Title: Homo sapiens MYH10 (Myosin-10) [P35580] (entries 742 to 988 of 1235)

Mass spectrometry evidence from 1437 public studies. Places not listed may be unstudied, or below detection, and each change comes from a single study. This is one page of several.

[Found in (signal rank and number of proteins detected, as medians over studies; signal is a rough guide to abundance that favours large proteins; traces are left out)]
- myocardium [no. 1500 of 2800 (1 study)]
- gingival crevicular fluid (Homo sapiens with microbial community) [no. 1400 of 2500 (1 study)]
- mammary xenograft tumor (Homo sapiens with Mus musculus) [no. 2500 of 8100 (1 study)]
- LM3 cells [no. 2000 of 5300 (1 study)]
- HEL cells [no. 2100 of 5500 (1 study)]
- amniotic fluid cells [no. 1400 of 2200 (2 studies, 1200 to 1600)]
- EBC-1 cells [no. 2100 of 5000 (2 studies, 2000 to 2200)]
- HMy2.C1R cells [no. 2600 of 7700 (1 study)]
- A-498 cells [no. 2600 of 7400 (1 study)]
- HPAF-II cells [no. 2100 of 4900 (1 study)]
- PSN1 cells [no. 2900 of 8900 (1 study)]
- NB4 cells [no. 2400 of 6000 (1 study)]
- thrombus [no. 1500 of 2300 (1 study)]
- uterine fluid [no. 1500 of 2400 (1 study)]
- monocyte-derived macrophages [no. 2500 of 6300 (2 studies, 1000 to 3900)]
- T cells [no. 1900 of 3700 (3 studies, 1200 to 2800)]
- MDA-MB-415 cells [no. 2000 of 4000 (1 study)]
- bronchoalveolar lavage fluid [no. 2200 of 4600 (1 study)]
- EGI-1 cells [no. 2500 of 5800 (1 study)]
- cartilage chondrocytes [no. 1800 of 3100 (1 study)]
- ascending colon [no. 1600 of 2300 (1 study)]
- ACH-3P cells [no. 1700 of 2600 (1 study)]
- LP-1 cells [no. 3000 of 8100 (1 study)]
- colorectal adenoma [no. 2500 of 5200 (2 studies, 1600 to 3400)]
- SW48 cells [no. 2000 of 3400 (1 study)]
- colon cancer cells [no. 2800 of 6100 (1 study)]
- ECRF24 cells [no. 2100 of 3300 (1 study)]
- colon [no. 2400 of 4400 (7 studies, 35 to 2800)]
- colon goblet cells [no. 3000 of 6800 (1 study)]
- AML cells [no. 2900 of 6000 (1 study)]
- HSC-6 cells [no. 2200 of 3200 (1 study)]
- RCC4 cells [no. 3100 of 6300 (1 study)]
- SW1463 cells [no. 3800 of 8600 (1 study)]
- OE33 cells [no. 2600 of 3700 (1 study)]
- jejunal enteroids [no. 3500 of 6700 (1 study)]
- SCC13 cells [no. 2900 of 4400 (1 study)]
- soleus muscle [no. 3100 of 4700 (2 studies, 2300 to 3900)]
- peripheral blood leukemia cells [no. 3500 of 5600 (2 studies, 3400 to 3500)]
- U1 cells (Homo sapiens with Human immunodeficiency virus 1) [no. 3800 of 6400 (1 study)]
- peripheral blood mononuclear cells [no. 4000 of 6500 (2 studies, 3300 to 4600)]
- memory T cells [no. 3800 of 5500 (1 study)]

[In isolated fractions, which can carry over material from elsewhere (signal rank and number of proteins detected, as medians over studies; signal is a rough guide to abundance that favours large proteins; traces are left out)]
- iPSC-derived cortical neurons, insoluble fraction [no. 3 of 3200 (1 study)]
- K562 cells, lysosomal insoluble fraction [no. 4 of 3600 (1 study)]
- cerebral cortex, synaptosomes [no. 6 of 840 (1 study)]
- Huh7 cells, nucleus [no. 19 of 4200 (1 study)]
- omentum, extracellular matrix [no. 9 of 730 (1 study)]
- lung fibroblasts, extracellular matrix [no. 10 of 850 (1 study)]
- iPSC-derived cardiac fibroblast matrix, decellularized extracellular matrix [no. 28 of 5700 (1 study)]
- Ewing sarcoma xenograft tumors, plasma membrane (Homo sapiens with Mus musculus) [no. 16 of 1800 (1 study)]
- carotid atherosclerotic plaque, extracellular vesicles [no. 14 of 980 (2 studies, 7 to 22)]
- RPE-1 cells, cell-derived extracellular matrix [no. 17 of 1200 (1 study)]
- cerebral cortex, synaptoneurosomes [no. 37 of 5400 (1 study)]
- fibroblasts, nucleus [no. 46 of 6600 (1 study)]
- fibroblasts, nucleus (Homo sapiens with Murine respirovirus) [no. 48 of 6600 (1 study)]
- aortic valve, core matrisome extract [no. 16 of 740 (1 study)]
- placenta, extracellular matrix [no. 20 of 1100 (1 study)]
- kidney organoids, extracellular matrix [no. 38 of 3500 (1 study)]
- kidney tubulointerstitium, extracellular matrix-enriched fraction [no. 26 of 1500 (1 study)]
- K562 cells, lysosomes [no. 46 of 3700 (1 study)]
- vascular smooth muscle cells, extracellular matrix [no. 17 of 480 (1 study)]
- U2OS cells, mitochondria [no. 39 of 2100 (1 study)]
- lung scaffold, decellularized extracellular matrix [no. 19 of 480 (1 study)]
- fibroblasts, cytosol (Homo sapiens with Murine respirovirus) [no. 67 of 5900 (1 study)]
- fibroblasts, cytosol [no. 68 of 6100 (1 study)]
- K562 cells, NP-40-soluble fraction [no. 66 of 5400 (1 study)]
- spinal cord, synaptoneurosomes [no. 72 of 5500 (1 study)]
- aorta, whole extract [no. 35 of 1200 (1 study)]
- aortic valve, extracellular vesicles [no. 31 of 900 (1 study)]
- glomerulus, extracellular matrix-enriched fraction [no. 34 of 1100 (1 study)]
- cerebral cortex, sarkosyl-insoluble fraction [no. 45 of 1800 (1 study)]
- keratinocytes, integrin adhesion complexes [no. 40 of 1500 (1 study)]
- HEK293 cells, nucleus [no. 38 of 1200 (1 study)]
- Huh7 cells, cytoplasm [no. 86 of 5700 (1 study)]
- BJ fibroblasts, protein aggregates [no. 46 of 1500 (1 study)]
- fetal cortex cerebroids, insoluble extracellular matrix fraction [no. 61 of 2500 (1 study)]
- HEK293T cells, FUS droplets [no. 64 of 2400 (1 study)]
- metastatic melanoma tissue, extracellular vesicles [no. 100 of 6000 (1 study)]
- trophectoderm stem cells, nanovesicles [no. 61 of 2100 (1 study)]
- foreskin fibroblasts, nucleus [no. 92 of 4500 (1 study)]
- fibroblasts, organelles (Homo sapiens with Murine respirovirus) [no. 110 of 6700 (1 study)]
- podocytes, integrin adhesion complexes [no. 25 of 320 (1 study)]
- RPE1 cells, chromatin [no. 99 of 4600 (1 study)]
- cerebral cortex, microvessels [no. 110 of 6100 (1 study)]
- fibroblasts, organelles [no. 120 of 6700 (1 study)]
- dermal fibroblasts, extracellular matrix [no. 55 of 1400 (1 study)]
- T24 cells, extracellular matrix [no. 45 of 880 (1 study)]
- HEK293 cells, soluble fraction [no. 100 of 4300 (1 study)]
- fetal cortex cerebroids, cellular CHAPS-soluble fraction [no. 82 of 2700 (1 study)]
- K562 cells, extracellular vesicles [no. 66 of 1700 (2 studies, 60 to 72)]
- HBEC34-KT cells, culture medium [no. 110 of 5000 (1 study)]
- liver, RIPA-insoluble fraction [no. 64 of 1600 (1 study)]
- HEK293 cells, mitochondria [no. 98 of 3100 (6 studies, 26 to 430)]
- Jurkat cells, extracellular vesicles [no. 98 of 3100 (2 studies, 49 to 150)]
- HEK293T cells, microsomes [no. 150 of 6400 (1 study)]
- HIPEC cells, extracellular vesicles [no. 98 of 2200 (1 study)]
- angular gyrus, sarkosyl-insoluble fraction [no. 180 of 7500 (1 study)]
- iPSC-derived astrocytes, extracellular vesicles (Homo sapiens with JC polyomavirus) [no. 130 of 3600 (1 study)]
- fetal cortex cerebroids, soluble ECM fraction [no. 110 of 2800 (1 study)]
- HUVEC, extracellular matrix deposit [no. 88 of 1700 (1 study)]
- aorta, heparin cation exchange peak [no. 94 of 1900 (1 study)]
- MRC-5 cells, membranes [no. 65 of 870 (1 study)]
- PC-3 cells, extracellular vesicles [no. 130 of 3600 (1 study)]
- aorta, anion exchange late peak [no. 79 of 1200 (1 study)]
- HepG2 cells, mitochondria [no. 97 of 1700 (1 study)]
- retinal pigment epithelium, mitochondria-enriched fraction [no. 160 of 4100 (1 study)]
- vascular smooth muscle cells, extracellular vesicles [no. 150 of 3900 (1 study)]
- iPSC-derived astrocytes, culture medium [no. 150 of 3100 (1 study)]
- HIPEC cells, extracellular vesicles (Homo sapiens with Human betaherpesvirus 5) [no. 130 of 2300 (1 study)]
- SupT1 cells, virions (Homo sapiens with Human immunodeficiency virus 1) [no. 51 of 370 (1 study)]
- white matter, extracellular vesicles [no. 160 of 3500 (1 study)]
- bronchial epithelial cells, mucus [no. 170 of 4000 (1 study)]
- NB-EBC1 cells, plasma membrane [no. 190 of 5000 (1 study)]
- LAPC-4 cells, extracellular vesicles [no. 200 of 5600 (1 study)]
- C-33 A cells, cytoplasm [no. 130 of 2300 (1 study)]
- nasal epithelial cells, mucus [no. 180 of 4000 (1 study)]
- kidney organoids, cellular fraction [no. 180 of 4100 (1 study)]
- dermis, salt-extractable matrix [no. 72 of 640 (1 study)]
- SH-SY5Y cells, extracellular neuromelanin-like granules [no. 120 of 1900 (1 study)]
- HAP1 cells, nucleus [no. 150 of 2400 (1 study)]
- endothelial cell-pericyte junctions, cell-cell junctions [no. 75 of 630 (1 study)]
- aorta, anion exchange early peak [no. 100 of 1200 (1 study)]
- KE-37 cells, centrosomes [no. 170 of 3000 (1 study)]
- T47D cells, mitochondria [no. 140 of 2100 (1 study)]
- atherosclerotic plaque, culture medium [no. 66 of 470 (1 study)]
- NCCIT cells, membranes [no. 180 of 3400 (1 study)]
- LNCaP cells, extracellular vesicles [no. 200 of 3800 (1 study)]
- liver, low-speed pellet [no. 190 of 3600 (1 study)]
- PNT2 cells, membranes [no. 180 of 3000 (1 study)]
- MDA-MB-231 cells, mitochondria [no. 150 of 2100 (1 study)]
- kidney tubulointerstitium, cellular fraction [no. 150 of 2000 (1 study)]
- MCF-12F cells, mitochondria [no. 150 of 2100 (1 study)]
- J82 cells, extracellular matrix [no. 69 of 430 (1 study)]
- brain tumor, extracellular matrix [no. 62 of 340 (1 study)]
- Man-13 embryonic stem cells, culture medium [no. 160 of 2300 (1 study)]
- Expi293F cells, extracellular vesicles [no. 180 of 2900 (1 study)]
- cerebral cortex, insoluble fraction [no. 120 of 1200 (1 study)]
- virions (Human betaherpesvirus 5 with Homo sapiens) [no. 170 of 2300 (2 studies, 100 to 230)]
- iPSC-derived astrocytes, extracellular vesicles [no. 210 of 3600 (1 study)]
- RPE1 cells, DNA-protein cross-links [no. 170 of 2200 (1 study)]
- ovary, extracellular matrix-enriched fraction [no. 54 of 220 (1 study)]
- SH-SY5Y cells, mitochondria [no. 200 of 3000 (1 study)]
- SUP-B15 cells, cell surface [no. 180 of 2300 (1 study)]
- fibroblasts, virions (human cytomegalovirus with Homo sapiens) [no. 74 of 400 (1 study)]
- subventricular zone, extracellular matrix [no. 100 of 700 (1 study)]
- HF-TERT fibroblasts, cell surface (Homo sapiens with human cytomegalovirus) [no. 160 of 1700 (1 study)]
- angular gyrus, Sarkosyl-soluble fraction [no. 260 of 4000 (1 study)]
- U2OS cells, microtubule-enriched residue [no. 220 of 2800 (1 study)]
- HEK293T cells, lysosomes [no. 220 of 2700 (1 study)]
- NBL-S cells, plasma membrane [no. 300 of 4800 (1 study)]
- prefrontal cortex, small extracellular vesicles [no. 98 of 510 (1 study)]
- naive pluripotent stem cells, chromatin [no. 320 of 5600 (1 study)]
- HT-1197 cells, amyloid fraction [no. 170 of 1500 (1 study)]
- MCF7 cells, membrane and organelle fraction [no. 190 of 1800 (1 study)]
- breast, extracellular matrix [no. 110 of 540 (1 study)]
- frontal cortex, extracellular matrix [no. 150 of 900 (1 study)]
- BV-173 cells, cell surface [no. 250 of 2500 (1 study)]
- brain, sarkosyl-insoluble fraction [no. 250 of 2500 (1 study)]
- prefrontal cortex, large extracellular vesicles [no. 160 of 1100 (1 study)]
- cerebral organoids, extracellular vesicles [no. 180 of 1300 (1 study)]
- brain microvascular endothelial cells, extracellular vesicles [no. 270 of 2900 (1 study)]
- TOM-1 cells, cell surface [no. 250 of 2300 (1 study)]
- virions (Zaire ebolavirus with Homo sapiens) [no. 300 of 3300 (1 study)]
- C91/PL cells, virions (Homo sapiens with Human T-lymphotropic virus 1) [no. 240 of 2100 (1 study)]
- engineered vascular tissue, ECM-enriched extract (guanidine) [no. 480 of 7800 (1 study)]
- HEK293F cells, nucleus [no. 380 of 5100 (1 study)]
- NLF cells, plasma membrane [no. 370 of 4300 (1 study)]
- MIA PaCa-2 cells, membranes [no. 270 of 2300 (1 study)]
- H69AR cells, membranes [no. 160 of 830 (1 study)]
- lung, soluble fraction [no. 270 of 2300 (1 study)]
- REH cells, cell surface [no. 270 of 2300 (1 study)]
- NGP cells, plasma membrane [no. 430 of 5500 (1 study)]
- SH-SY5Y cells, plasma membrane [no. 410 of 4600 (1 study)]
- Jurkat cells, SMA-resistant membranes [no. 240 of 1500 (1 study)]
- lung, insoluble fraction [no. 230 of 1400 (1 study)]
- frontal cortex, aggregate-depleted supernatant [no. 250 of 1500 (1 study)]
- BEAS-2B cells, nucleus [no. 380 of 3600 (1 study)]
- brain, extracellular matrix [no. 220 of 1200 (1 study)]
- brain microvessels, microvessels [no. 260 of 1600 (1 study)]
- retina, RIPA buffer extract [no. 440 of 4600 (1 study)]
- cancer-associated fibroblasts, culture medium [no. 420 of 4100 (1 study)]
- SK-N-BE(2)-C cells, plasma membrane [no. 470 of 4900 (1 study)]
- PC-3 cells, membranes [no. 460 of 4600 (1 study)]
- IMR-5 cells, plasma membrane [no. 460 of 4500 (1 study)]
- HEK293T cells, culture medium [no. 270 of 1600 (1 study)]
- EBV B lymphoblastoid cells, cell surface [no. 360 of 2700 (1 study)]
- MDA-MB-231 cells, sheddome supernatant [no. 320 of 2100 (1 study)]
- HEK293 cells, cytosol [no. 330 of 2200 (2 studies, 130 to 520)]
- glioblastoma cells, mitochondria-associated membranes [no. 610 of 7500 (1 study)]
- HEK293 cells, exported nanoparticle-condensate complexes [no. 370 of 2500 (1 study)]
- middle frontal gyrus, membranes [no. 300 of 1700 (1 study)]
- ascites, extracellular vesicles [no. 290 of 1500 (1 study)]
- MEG-01 cells, secretome [no. 360 of 2300 (1 study)]
- K562 cells, mitochondria [no. 420 of 3100 (1 study)]
- glioblastoma cells, culture medium [no. 360 of 2300 (1 study)]
- red blood cells, membranes [no. 250 of 1100 (1 study)]
- IMR-90 cells, insoluble fraction [no. 650 of 7300 (1 study)]
- RS4;11 cells, cell surface [no. 400 of 2600 (1 study)]
- HEK293F cells, cytoplasm [no. 590 of 5700 (1 study)]
- U2OS cells, mitochondrial membranes [no. 480 of 3600 (1 study)]
- SU-DHL-5 cells, chromatin [no. 470 of 3400 (1 study)]
- HEK293 cells, nucleoplasm [no. 500 of 3700 (2 studies, 170 to 840)]
- adipocytes, extracellular vesicles [no. 250 of 920 (1 study)]
- HFFF-TERT fibroblasts, cell surface [no. 290 of 1200 (1 study)]
- urine, extracellular vesicles [no. 310 of 1400 (2 studies, 180 to 450)]
- HCT116 cells, membranes [no. 470 of 3100 (2 studies, 350 to 590)]
- breast adipose tissue, extracellular vesicles [no. 410 of 2300 (1 study)]
- cingulate gyrus, sarkosyl-insoluble fraction [no. 290 of 1100 (1 study)]
- pancreatic cancer cell lines, cell surface [no. 530 of 3600 (1 study)]
- pancreatic cancer cell lines, culture medium [no. 490 of 2900 (2 studies, 280 to 700)]
- trophectoderm stem cells, cell surface [no. 290 of 1000 (1 study)]
- PANC-1 cells, extracellular vesicles [no. 460 of 2500 (1 study)]
- HEK293 cells, chromatin [no. 620 of 4500 (1 study)]
- HUVEC, culture medium [no. 520 of 3100 (1 study)]
- HEK293T cells, extracellular vesicles [no. 430 of 2100 (3 studies, 140 to 430)]
- MIA PaCa-2 cells, soluble fraction [no. 420 of 2000 (1 study)]
- HCT116 cells, mitochondria [no. 490 of 2700 (1 study)]
- induced pluripotent stem cells, culture medium [no. 370 of 1600 (1 study)]
- HAP1 cells, mitochondria [no. 510 of 2700 (1 study)]
- MDA-MB-231 cells, nucleus [no. 660 of 4600 (1 study)]
- MDA-MB-468 cells, culture medium [no. 480 of 2400 (1 study)]
- appendix, lysosome-enriched fraction [no. 450 of 2100 (1 study)]
- brain white matter, myelin [no. 670 of 4600 (1 study)]
- SK-N-AS cells, plasma membrane [no. 680 of 4400 (1 study)]
- DOK cells, migrasomes [no. 500 of 2300 (1 study)]
- HEK293F cells, cytosol [no. 570 of 2900 (1 study)]
- MDA-MB-231 cells, extracellular vesicles [no. 440 of 1800 (3 studies, 190 to 580)]
- KOPN-8 cells, cell surface [no. 490 of 2100 (1 study)]
- amniotic fluid, extracellular vesicles [no. 680 of 4100 (2 studies, 370 to 1000)]
- MCF-7 cells, extracellular vesicles [no. 490 of 2100 (1 study)]
- rhabdomyosarcoma cells, membranes [no. 730 of 4500 (1 study)]
- BEL-1 cells, cell surface [no. 530 of 2300 (1 study)]
- H1299 cells, nuclear inclusions [no. 640 of 3300 (1 study)]
- seminal plasma, extracellular vesicles [no. 530 of 2200 (1 study)]
- SEM cells, cell surface [no. 540 of 2400 (1 study)]
- Jurkat cells, nucleus [no. 490 of 1900 (1 study)]
- lung cancer cell lines, culture medium [no. 760 of 4100 (1 study)]
- colorectal cancer cell lines, culture medium [no. 760 of 4100 (1 study)]
- U2OS cells, nucleus [no. 470 of 1600 (1 study)]
- MIA PaCa-2 cells, culture medium [no. 630 of 2600 (2 studies, 550 to 700)]
- Kelly cells, plasma membrane [no. 730 of 3400 (1 study)]
- HCT116 cells, nucleus [no. 660 of 2700 (3 studies, 480 to 680)]
- foreskin fibroblasts, cytoplasm [no. 1000 of 5900 (1 study)]
- BLaER1 cells, chromatin [no. 960 of 4800 (1 study)]
- induced pluripotent stem cells, mitochondria-enriched membranes [no. 810 of 3300 (1 study)]
- neuroblastoma xenograft, plasma membrane [no. 920 of 4300 (1 study)]
- hippocampus, RIPA buffer extract [no. 920 of 4200 (1 study)]
- HEK293F cells, microsomes [no. 880 of 3500 (1 study)]